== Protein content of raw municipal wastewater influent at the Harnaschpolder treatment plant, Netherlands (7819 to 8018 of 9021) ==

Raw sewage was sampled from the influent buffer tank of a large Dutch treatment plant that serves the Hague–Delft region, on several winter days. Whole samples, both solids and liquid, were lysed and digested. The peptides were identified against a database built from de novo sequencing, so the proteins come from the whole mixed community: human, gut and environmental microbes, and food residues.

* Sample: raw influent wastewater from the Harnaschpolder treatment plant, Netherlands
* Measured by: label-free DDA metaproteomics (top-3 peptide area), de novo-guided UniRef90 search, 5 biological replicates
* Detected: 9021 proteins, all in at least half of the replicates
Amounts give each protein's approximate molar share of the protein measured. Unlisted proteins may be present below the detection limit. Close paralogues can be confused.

7819. TonB-dependent receptor (C3L50_06645) from Flavobacterium alvei	3.1 ppm
7820. Fumarate hydratase class I (A0A3B8XDB2)	3.1 ppm
7821. Large ribosomal subunit protein bL12 (A0A848FUS1)	3.1 ppm
7822. 50S ribosomal protein L7/L12 (UniRef90_UPI0016624619)	3.1 ppm, seen in 4 of 5
7823. Reverse rubrerythrin (A0A3B9WT43)	3.1 ppm
7824. Aldehyde-alcohol dehydrogenase (G114_02459) from Aeromonas diversa	3.1 ppm
7825. Malate dehydrogenase (mdh) from uncultured Aureispira	3.1 ppm, seen in 4 of 5
7826. flagellin (UniRef100_UPI0021B66E5A)	3.1 ppm
7827. flagellin (UniRef90_UPI0021B66E5A)	3.1 ppm
7828. Alkyl hydroperoxide reductase C (I4ZWI6)	3.1 ppm
7829. YadA-like family protein (IC796_18885) from Acinetobacter seifertii	3.1 ppm
7830. TonB-dependent receptor (UniRef90_UPI00083A111D)	3 ppm, seen in 4 of 5
7831. triose-phosphate isomerase (UniRef90_UPI001BCCAD5B)	3 ppm, seen in 4 of 5
7832. hypothetical protein (UniRef90_UPI002665976B)	3 ppm
7833. Membrane lipoprotein TmpC (A0A1Y0N418)	3 ppm
7834. major outer membrane protein (UniRef100_UPI0021B5E9CF)	3 ppm
7835. major outer membrane protein (UniRef90_UPI0021B5E9CF)	3 ppm
7836. Major outer membrane protein P.IA (A0A9W5N116)	3 ppm
7837. Large ribosomal subunit protein uL5 (rplE) from Pseudomonas syringae	3 ppm
7838. NIF system FeS cluster assembly NifU N-terminal domain-containing protein (A0A971V5E2)	3 ppm, seen in 4 of 5
7839. phosphopyruvate hydratase (UniRef90_UPI00226DE235)	3 ppm, seen in 3 of 5
7840. DNA-directed RNA polymerase subunit alpha (A0A4Y6KWM3)	3 ppm
7841. Acetyl-CoA acetyltransferase (thlA) from Clostridium acetireducens	3 ppm, seen in 4 of 5
7842. RNA polymerase sigma factor SigA (rpoD) from Aliarcobacter cibarius	3 ppm
7843. pyruvate phosphate dikinase (UniRef90_UPI001F1AEF83)	3 ppm
7844. Amino acid ABC transporter substrate-binding protein (C6571_11285) from Simplicispira suum	3 ppm
7845. Phosphoenolpyruvate carboxykinase (ATP) (pckA) from Alloprevotella tannerae	3 ppm
7846. DUF5114 domain-containing protein (UniRef90_UPI001C47123F)	3 ppm
7847. Glyceraldehyde-3-phosphate dehydrogenase (gap) from Halolactibacillus miurensis	3 ppm
7848. Surface protein (ERS852510_04110) from Bacteroides uniformis	3 ppm
7849. OmpA-like domain-containing protein (A0A366MI42)	3 ppm
7850. Enolase (eno) from Bacteroides thetaiotaomicron	3 ppm
7851. Alkyl hydroperoxide reductase C (ahpC) from Streptococcus massiliensis	3 ppm
7852. Gluconate 5-dehydrogenase (F7D20_03665) from Segatella copri	3 ppm
7853. Gluconate 5-dehydrogenase (5-keto-D-gluconate 5-reductase) (R5P7Z3)	3 ppm
7854. phosphoenolpyruvate carboxykinase (ATP) (UniRef100_UPI001B4B5C55)	3 ppm
7855. Formate acetyltransferase (Tola_0881) from Tolumonas auensis	3 ppm
7856. ATP synthase subunit alpha (atpA) from Eikenella corrodens	3 ppm
7857. SusC/RagA family TonB-linked outer membrane protein (Q73A0000_13975) from Kaistella flava	3 ppm, seen in 4 of 5
7858. Pyruvate:ferredoxin (Flavodoxin) oxidoreductase (A0A316P2M1)	3 ppm
7859. Catalase (HNR59_000924) from Aquamicrobium lusatiense	3 ppm
7860. hypothetical protein (UniRef100_UPI00164A4A5E)	3 ppm, seen in 3 of 5
7861. Ketol-acid reductoisomerase (NADP(+)) (A0A7X8ES23)	3 ppm, seen in 4 of 5
7862. Ketol-acid reductoisomerase (NADP(+)) (A0A1Y4RJJ2)	3 ppm, seen in 4 of 5
7863. chaperonin GroEL (UniRef90_UPI0003FC0D7C)	3 ppm, seen in 4 of 5
7864. ubiquitin-like protein (UniRef90_UPI001314B448)	3 ppm
7865. D-ribose ABC transporter substrate-binding protein (A0A5C5CIL2)	3 ppm, seen in 4 of 5
7866. Chaperonin GroEL (A0A6H2F1S5)	3 ppm, seen in 4 of 5
7867. Chaperonin GroEL (A0A2J9DXE3)	3 ppm
7868. Dihydrolipoyl dehydrogenase (AO370_1704) from Moraxella catarrhalis	3 ppm, seen in 4 of 5
7869. hypothetical protein (UniRef90_UPI0025C7280D)	3 ppm, seen in 4 of 5
7870. Acetohydroxy-acid isomeroreductase (ilvC) from Empedobacter brevis	3 ppm, seen in 4 of 5
7871. Bacterial extracellular solute-binding protein (SAMN05216375_11632) from Trichococcus ilyis	3 ppm
7872. IGL@ protein (IGL@) from Homo sapiens	3 ppm
7873. Elongation factor G (A0A925DG06)	3 ppm
7874. Pyruvate:ferredoxin oxidoreductase (nifJ2) from Mediterraneibacter butyricigenes	3 ppm
7875. Carbon monoxide dehydrogenase (cooS) from Candidatus Pullilachnospira stercoravium	3 ppm, seen in 3 of 5
7876. Glyceraldehyde-3-phosphate dehydrogenase (gap) from Wujia chipingensis	3 ppm, seen in 4 of 5
7877. Dockerin domain-containing protein (A0A412DVQ3)	3 ppm
7878. Enolase (A0A424P624)	2.9 ppm, seen in 3 of 5
7879. chaperonin GroEL (UniRef90_UPI00242C5C1F)	2.9 ppm
7880. porin (UniRef100_UPI000CCDF237)	2.9 ppm
7881. porin (UniRef100_UPI0021E933F4)	2.9 ppm
7882. porin (UniRef100_UPI003003D799)	2.9 ppm
7883. Basic membrane lipoprotein (SAMN05216375_10126) from Trichococcus ilyis	2.9 ppm
7884. L-fucose isomerase C-terminal domain-containing protein (RUMCAL_00654) from Ruminococcus callidus	2.9 ppm, seen in 4 of 5
7885. 2 3-bisphosphoglycerate-independent phosphoglycerate mutase (UniRef90_UPI000F0BC726)	2.9 ppm
7886. OmpA-like domain-containing protein (A0A2L2M1C2)	2.9 ppm, seen in 3 of 5
7887. TAT-dependent nitrous-oxide reductase (UniRef90_UPI002BCABA5B)	2.9 ppm
7888. Aspartate-semialdehyde dehydrogenase (L1MQW5)	2.9 ppm, seen in 4 of 5
7889. DUF6160 family protein (UniRef90_UPI0028B0A488)	2.9 ppm, seen in 4 of 5
7890. Glyceraldehyde-3-phosphate dehydrogenase (gapA) from Candidatus Providencia siddallii	2.9 ppm
7891. bifunctional aconitate hydratase 2/2-methylisocitrate dehydratase (UniRef90_UPI001C0D22D3)	2.9 ppm, seen in 3 of 5
7892. Outer membrane protein omp38 (ompA) from Acinetobacter courvalinii	2.9 ppm
7893. Chaperonin GroEL (A0A2E4BB08)	2.9 ppm
7894. peptidylprolyl isomerase (UniRef100_UPI000D34D49B)	2.9 ppm, seen in 4 of 5
7895. peptidylprolyl isomerase (UniRef100_UPI0021BB8A92)	2.9 ppm, seen in 4 of 5
7896. Outer membrane transport family protein (BHF72_0461) from Cloacibacterium normanense	2.9 ppm
7897. ATP synthase subunit beta 2 (atpD2) from Photobacterium profundum	2.9 ppm, seen in 3 of 5
7898. Triosephosphate isomerase (tpiA) from Tolumonas osonensis	2.9 ppm
7899. DUF4988 domain-containing protein (DW250_02235) from Segatella copri	2.9 ppm
7900. Dihydrolipoyl dehydrogenase (lpdA_1) from Raoultella planticola	2.9 ppm, seen in 4 of 5
7901. NAD(P)/FAD-dependent oxidoreductase (UniRef90_UPI0009AE5223)	2.9 ppm, seen in 4 of 5
7902. Dihydrolipoyl dehydrogenase (C9F09_19390) from Salmonella enterica	2.9 ppm, seen in 4 of 5
7903. Dihydrolipoamide dehydrogenase (lpd_1) from Enterobacter asburiae	2.9 ppm, seen in 4 of 5
7904. Enolase (A0A9E1VSF1)	2.9 ppm, seen in 4 of 5
7905. Cupin type-1 domain-containing protein (T459_15703) from Capsicum annuum	2.9 ppm, seen in 4 of 5
7906. Catalase (katA) from Arcobacter acticola	2.9 ppm
7907. Fructose-bisphosphate aldolase (CP963_11200) from Arcobacter cloacae	2.9 ppm
7908. Chaperonin GroEL (A0A522SBI1)	2.9 ppm, seen in 4 of 5
7909. triose-phosphate isomerase (UniRef90_UPI001FD460C1)	2.9 ppm
7910. Triosephosphate isomerase (tpiA) from Blautia obeum	2.9 ppm
7911. Triosephosphate isomerase (tpiA_1) from Blautia obeum	2.9 ppm
7912. IGH c378_heavy_IGHV4-39_IGHD6-19_IGHJ5 (A0A7S5EWE9) from Homo sapiens	2.9 ppm
7913. Aldehyde dehydrogenase (A0A243SD43)	2.9 ppm, seen in 4 of 5
7914. Fucose isomerase (A0A349NFS8)	2.9 ppm
7915. NADH dehydrogenase (AVENP_0258) from Arcobacter venerupis	2.9 ppm
7916. Phosphoenolpyruvate carboxykinase (ATP) (pckA) from Planobacterium oryzisoli	2.9 ppm
7917. Large ribosomal subunit protein uL5 (rplE) from Myroides marinus	2.8 ppm
7918. triose-phosphate isomerase (UniRef90_UPI00036640E5)	2.8 ppm, seen in 4 of 5
7919. Semialdhyde_dh domain-containing protein (A0A1I8ACL4) from Steinernema glaseri	2.8 ppm
7920. Glyceraldehyde-3-phosphate dehydrogenase (A0A847CAS0)	2.8 ppm
7921. pyruvate:ferredoxin (flavodoxin) oxidoreductase (UniRef90_UPI00286F2F0B)	2.8 ppm, seen in 4 of 5
7922. glycerol kinase GlpK (UniRef90_UPI00201F8CB0)	2.8 ppm, seen in 4 of 5
7923. phosphoenolpyruvate carboxykinase (ATP) (UniRef90_UPI0013D8B8CB)	2.8 ppm
7924. phosphoenolpyruvate carboxykinase (ATP) (UniRef100_UPI0013D8B8CB)	2.8 ppm
7925. Chaperonin GroEL (groEL) from Janthinobacterium sp.	2.8 ppm, seen in 4 of 5
7926. Pyruvate phosphate dikinase (SAMN05216544_0720) from Lachnospira pectinoschiza	2.8 ppm
7927. Extracellular solute-binding protein (A0A6L5X3R4)	2.8 ppm, seen in 4 of 5
7928. TonB-dependent receptor (UniRef90_UPI00166AAD5D)	2.8 ppm
7929. Grain softness protein (Gsp-1) from Hordeum bogdanii	2.8 ppm
7930. maltose/maltodextrin ABC transporter substrate-binding protein MalE (UniRef90_UPI000DEF4154)	2.8 ppm, seen in 4 of 5
7931. Large ribosomal subunit protein bL19 (rplS) from Phocaeicola vulgatus	2.8 ppm, seen in 4 of 5
7932. Fab region of heavy chain from K202.B bispecific antibody (UniRef90_UPI0025AA321E)	2.8 ppm
7933. Phosphoenolpyruvate carboxykinase (ATP) (GKD68_23070) from Parabacteroides distasonis	2.8 ppm, seen in 4 of 5
7934. molecular chaperone DnaK (UniRef90_UPI00307BE26D)	2.8 ppm
7935. alpha-amylase family glycosyl hydrolase (UniRef90_UPI00266521A1)	2.8 ppm
7936. Thioredoxin (TXN) from Homo sapiens	2.8 ppm
7937. phosphoenolpyruvate carboxykinase (ATP) (UniRef90_UPI0023F68BCF)	2.8 ppm, seen in 4 of 5
7938. iron-containing alcohol dehydrogenase (UniRef90_UPI002362E98C)	2.8 ppm, seen in 4 of 5
7939. Alcohol dehydrogenase (dhaT_2) from Acinetobacter baumannii	2.8 ppm, seen in 4 of 5
7940. Alcohol dehydrogenase iron-type/glycerol dehydrogenase GldA domain-containing protein (P253_00649) from Acinetobacter indicus	2.8 ppm, seen in 4 of 5
7941. Rubrerythrin (A0A1G5E0G8)	2.8 ppm, seen in 4 of 5
7942. Pyruvate-flavodoxin oxidoreductase (R5BCG7)	2.8 ppm
7943. Acetyl-CoA acetyltransferase (A0A1C5WRV7)	2.8 ppm, seen in 3 of 5
7944. Large ribosomal subunit protein bL12 (rplL) from Pseudomonas fluorescens	2.8 ppm, seen in 4 of 5
7945. Elongation factor Ts (A0A3D2HQX4)	2.8 ppm
7946. Bacterial extracellular solute-binding protein (BGLFYP119_00646) from Blautia glucerasea	2.8 ppm, seen in 4 of 5
7947. Small ribosomal subunit protein uS3 (rpsC) from Acinetobacter ursingii	2.8 ppm
7948. Maltose-binding periplasmic proteins/domains (ERS852478_02697) from Blautia wexlerae	2.8 ppm
7949. Alkyl hydroperoxide reductase C (A0A410UNT8)	2.8 ppm
7950. Membrane lipoprotein TmpC (tmpC) from Jeotgalibaca dankookensis	2.8 ppm, seen in 4 of 5
7951. Chaperone protein DnaK (dnaK) from Ruminococcus bovis	2.8 ppm
7952. Large ribosomal subunit protein uL2 (rplB) from Hydrogenophaga crassostreae	2.8 ppm
7953. Chaperonin GroEL (A0A928GF93)	2.8 ppm, seen in 4 of 5
7954. TonB-linked outer membrane protein SusC/RagA family (SAMN04488096_10967) from Mesonia phycicola	2.8 ppm, seen in 4 of 5
7955. Nitrous oxide reductase (A0A1S9A2H2)	2.8 ppm
7956. DNA-directed RNA polymerase subunit beta' (rpoC) from Malaciobacter molluscorum	2.8 ppm, seen in 3 of 5
7957. Porin Gram-negative type (AcdelDRAFT_1147) from Acidovorax delafieldii	2.7 ppm
7958. Bacterial extracellular solute-binding protein (RSSSTS7063_00613) from Blautia luti	2.7 ppm
7959. Glyceraldehyde-3-phosphate dehydrogenase (gap) from Hallella mizrahii	2.7 ppm
7960. molecular chaperone DnaK (UniRef90_UPI0008332054)	2.7 ppm, seen in 4 of 5
7961. Transporter substrate-binding domain-containing protein (A0A7X2NVM0)	2.7 ppm, seen in 3 of 5
7962. Amino acid ABC transporter (IT41_01165) from Paracoccus halophilus	2.7 ppm, seen in 3 of 5
7963. ABC-type amino acid transport/signal transduction systems periplasmic component (JCM7686_pAMI6p058) from Paracoccus aminophilus	2.7 ppm, seen in 3 of 5
7964. Amino acid ABC transporter substrate-binding protein (PAAT family) (DFP89_10613) from Paracoccus lutimaris	2.7 ppm, seen in 3 of 5
7965. Polar amino acid transport system substrate-binding protein (IQ24_01133) from Paracoccus sulfuroxidans	2.7 ppm, seen in 3 of 5
7966. transporter substrate-binding domain-containing protein (UniRef90_UPI0023500642)	2.7 ppm, seen in 3 of 5
7967. transporter substrate-binding domain-containing protein (UniRef90_UPI0025F4918A)	2.7 ppm, seen in 3 of 5
7968. Amino acid ABC transporter substrate-binding protein PAAT family (SAMN04489859_100341) from Paracoccus alcaliphilus	2.7 ppm, seen in 3 of 5
7969. transporter substrate-binding domain-containing protein (UniRef90_UPI0023E80D4E)	2.7 ppm, seen in 3 of 5
7970. Transporter substrate-binding domain-containing protein (GL284_06825) from Paracoccus shanxieyensis	2.7 ppm, seen in 3 of 5
7971. Transporter substrate-binding domain-containing protein (GL286_09255) from Paracoccus aestuariivivens	2.7 ppm, seen in 3 of 5
7972. Amino acid ABC transporter (A0A0V0PY30)	2.7 ppm, seen in 3 of 5
7973. Amino acid ABC transporter (IC63_08220) from Paracoccus sphaerophysae	2.7 ppm, seen in 3 of 5
7974. GTP-binding protein (UniRef90_UPI002594FD17)	2.7 ppm
7975. DnaK system heat shock chaperone (dnaK) from Arcobacter venerupis	2.7 ppm
7976. SipW-cognate class signal peptide (A0A373KNJ9)	2.7 ppm
7977. Isocitrate lyase (B0G62_103288) from Paraburkholderia eburnea	2.7 ppm, seen in 4 of 5
7978. Acetyl-CoA acetyltransferase (A0A174BJD5)	2.7 ppm, seen in 4 of 5
7979. nitrate reductase catalytic subunit NapA (UniRef100_UPI00112F3FC0)	2.7 ppm
7980. Enolase (eno) from Alterisphingorhabdus coralli	2.7 ppm, seen in 4 of 5
7981. Large ribosomal subunit protein uL14 (rplN) from Candidatus Symbiobacter mobilis CR	2.7 ppm
7982. FAS1 domain-containing protein (A0A1U6GJP9)	2.7 ppm, seen in 3 of 5
7983. fasciclin domain-containing protein (UniRef90_UPI0024C78A69)	2.7 ppm, seen in 3 of 5
7984. Malate dehydrogenase (mdh) from Apibacter muscae	2.7 ppm
7985. Porin (K0HXJ8)	2.7 ppm
7986. Elongation factor Tu (A0A8J7H822)	2.7 ppm
7987. adenylosuccinate synthetase (UniRef100_UPI00237955F8)	2.7 ppm
7988. adenylosuccinate synthetase (UniRef100_UPI00259E1CA0)	2.7 ppm
7989. adenylosuccinate synthetase (UniRef100_UPI00223F377F)	2.7 ppm
7990. Ketol-acid reductoisomerase (NADP(+)) (ilvC) from Veillonella montpellierensis	2.7 ppm
7991. ketol-acid reductoisomerase (UniRef90_UPI0023F8EE4D)	2.7 ppm
7992. Peptidase S1 domain-containing protein (A0A8C2SHY8) from Capra hircus	2.7 ppm
7993. Lipoyl-binding domain-containing protein (HMPREF9282_00250) from Veillonella seminalis	2.7 ppm, seen in 4 of 5
7994. Phosphoenolpyruvate carboxykinase (ATP) (A0A1H9FNR0)	2.7 ppm
7995. PEP/pyruvate-binding domain-containing protein (UniRef90_UPI0025BAD05A)	2.7 ppm
7996. Glyceraldehyde-3-phosphate dehydrogenase (A0A3C1X2X0)	2.7 ppm
7997. Fructose-bisphosphate aldolase (CP965_05170) from Halarcobacter mediterraneus	2.7 ppm, seen in 3 of 5
7998. Flagellin (A0A1G8IFH3)	2.7 ppm
7999. Flagellin (A0A1I5AKN8)	2.7 ppm
8000. ATP synthase subunit beta (A0A9D9VP91)	2.7 ppm, seen in 4 of 5
8001. Polyribonucleotide nucleotidyltransferase (A0A9D9VTC0)	2.7 ppm
8002. Alkyl hydroperoxide reductase C (A0A2M7FX73)	2.7 ppm, seen in 4 of 5
8003. OmpA-like domain-containing protein (EXN75_09990) from Segatella hominis	2.7 ppm
8004. Elongation factor Tu (tuf) from Paraperlucidibaca baekdonensis	2.7 ppm
8005. Large ribosomal subunit protein bL12 (rplL) from Halovulum marinum	2.7 ppm
8006. Phosphoglycerate kinase (A0A0U3MV19)	2.7 ppm
8007. polyribonucleotide nucleotidyltransferase (UniRef90_UPI001C121F52)	2.7 ppm
8008. OmpA family protein (UniRef90_UPI002B4B6F74)	2.7 ppm, seen in 4 of 5
8009. Adenylate kinase (H2FWU4)	2.7 ppm
8010. Glyceraldehyde-3-phosphate dehydrogenase (gap) from Pseudolactococcus raffinolactis	2.7 ppm, seen in 4 of 5
8011. Chaperone protein DnaK (A0A2D7MP19)	2.7 ppm
8012. flagellin (UniRef90_UPI001D70B400)	2.7 ppm, seen in 4 of 5
8013. Elongation factor Tu (A0A0E3Y9M2)	2.7 ppm
8014. Large ribosomal subunit protein uL6 (A0A959JKC7)	2.7 ppm
8015. Inosine-5'-monophosphate dehydrogenase (A0A2E7L928)	2.7 ppm
8016. Aconitate hydratase B (acnB) from Massilia litorea	2.7 ppm, seen in 3 of 5
8017. Phosphate acetyltransferase (A0A351YEQ9)	2.7 ppm, seen in 4 of 5
8018. molecular chaperone DnaK (UniRef90_UPI0025ADDF39)	2.6 ppm